**mtap S-methyl-5'-thioadenosine phosphorylase, Xenopus tropicalis**

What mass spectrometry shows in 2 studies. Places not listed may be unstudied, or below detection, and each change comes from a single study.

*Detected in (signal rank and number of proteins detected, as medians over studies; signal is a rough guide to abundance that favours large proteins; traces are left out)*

embryo: #340 of 1900 (1 study)
toe tip: #850 of 2300 (1 study)
back skin: #990 of 2100 (1 study)
toe tip with claw: #1300 of 2100 (1 study)